== Glycine max LOC100799214, Phosphatidylinositol-3,4,5-trisphosphate 3-phosphatase [K7N347] ==

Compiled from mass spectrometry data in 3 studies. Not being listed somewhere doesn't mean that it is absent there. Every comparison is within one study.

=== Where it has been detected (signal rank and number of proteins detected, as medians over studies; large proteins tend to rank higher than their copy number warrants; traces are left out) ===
seed — rank 1200 of 3500 (1 study)
leaf — rank 3400 of 7200 (1 study)
root — rank 3100 of 5500 (1 study)